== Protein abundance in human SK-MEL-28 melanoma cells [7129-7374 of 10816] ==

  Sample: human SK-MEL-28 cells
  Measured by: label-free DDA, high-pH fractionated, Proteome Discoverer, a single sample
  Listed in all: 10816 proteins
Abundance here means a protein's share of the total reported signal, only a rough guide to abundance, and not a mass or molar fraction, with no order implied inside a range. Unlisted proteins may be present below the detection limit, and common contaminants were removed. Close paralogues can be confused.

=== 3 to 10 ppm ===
  ABCC10
  ACSL5
  ACSM3
  ADAM22
  ANKRD13D
  ARG2
  ARID3A
  ATF7
  ATPAF2
  ATXN7L2
  AURKAIP1
  AZI2
  B3GALNT2
  B4GALT4
  BAG4
  BIRC5
  BRD9
  BTBD19
  C14orf119
  C7orf25
  CAMKK2
  CAMKMT
  CCDC117
  CCDC28A
  CDC42SE1
  CDK10
  CDK2AP1
  CDK8
  CELSR1
  CENPL
  CENPT
  CFAP410
  CHML
  COX18
  CPNE7
  CRBN
  CREB3L2
  CSNK1G1
  CSPP1
  CYP7B1
  DCAF10
  DCTN5
  DCUN1D4
  DENND4B
  DLG3
  DMAC1
  DMWD
  DNAJC15
  DNMT3B
  DOK1
  DOT1L
  DPH6
  DTX2
  DUSP9
  DZIP3
  E2F5
  EAF2
  EBAG9
  ELP6
  ENTPD4
  EPHB1
  EPHX2
  ERO1B
  ETV4
  EURL
  FBXO4
  FBXO42
  FBXO45
  FGFR1OP2
  FNIP1
  FOXC1
  FRA10AC1
  FRRS1
  FTSJ1
  FZD5
  FZR1
  GAREM1
  GLCCI1
  GPATCH2
  GPATCH2L
  GPBP1L1
  GPD1
  GPSM2
  GTF2A1
  HABP2
  HDAC10
  HSBP1
  HSF2
  IFIH1
  IFIT1
  IFNGR1
  IFT57
  IFT80
  ILRUN
  IQCB1
  IQCE
  KAT2B
  KIAA1143
  KIF1A
  LCMT2
  LCOR
  LGR4
  LMBR1
  LMTK2
  LNX2
  LTBR
  LZTS3
  MAN2C1
  MARCHF6
  MCRIP2
  MED28
  METTL17
  MIER2
  MIS18BP1
  MKRN1
  MLX
  MNT
  MOSPD3
  MPLKIP
  MRPL36
  MRPL54
  MSL1
  MUC13
  NAT1
  NCOA1
  NECTIN4
  NEK4
  NEXN
  NFATC1
  NFIB
  NLGN1
  NOS1AP
  NR1H2
  OPLAH
  ORMDL2
  PAM
  PANK3
  PARD6B
  PBX2
  PDE8B
  PDRG1
  PDZD11
  PGS1
  PHLDA3
  PIGA
  PIGU
  PLEKHA3
  PLSCR3
  PLXNB1
  POMT1
  POU2F1
  PPP4R4
  PRKAA2
  PRKCA
  PTBP2
  PYGM
  RABL2B
  RAC2
  RASEF
  RBL2
  RCAN3
  RIPK4
  RMDN2
  RNF10
  RNF135
  RPL22L1
  RPP14
  RPP25L
  RSAD1
  SALL2
  SCAP
  SIKE1
  SLC12A6
  SLC20A2
  SLC25A25
  SLC35F2
  SLC6A14
  SLC9A1
  SLC9A8
  SMPDL3B
  SNX10
  SOS2
  SOX9
  SRCIN1
  SRD5A3
  ST8SIA1
  STARD5
  STRA6
  STRIP2
  STYX
  SULT2B1
  SV2A
  TAF1A
  TAF8
  TBC1D8
  TCF12
  TCF7L1
  TCHP
  TENT2
  THAP11
  TIPIN
  TM2D3
  TMEM177
  TMEM41A
  TMEM97
  TMOD2
  TNFRSF12A
  TNS2
  TOMM40L
  TOR2A
  TOR3A
  TRIM36
  TRMT2B
  TSC22D1
  TSPAN18
  TTC14
  TTC3
  TTC39C
  TXNIP
  TXNL4B
  UBE2B
  UBTD1
  UNC93B1
  UQCC4
  USP31
  VHL
  VPS54
  WHAMM
  YIPF1
  ZBTB2
  ZBTB43
  ZBTB9
  ZC3H12A
  ZC3H3
  ZC4H2
  ZFAND5
  ZFP36L1
  ZFP64
  ZFYVE27
  ZNF195
  ZNF420
  ZNF511
  ZNF518B
  ZNF629
  ZNF649
  ZNHIT3